alpk3a Alpha-kinase 3a in Danio rerio

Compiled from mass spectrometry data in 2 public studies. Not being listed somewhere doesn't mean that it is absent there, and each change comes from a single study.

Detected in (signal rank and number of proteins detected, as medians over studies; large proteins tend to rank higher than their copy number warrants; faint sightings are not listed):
ventricle [#1300 of 5000 (1 study)]
atrium [#2000 of 5300 (1 study)]
larval trunk [#3500 of 5700 (1 study)]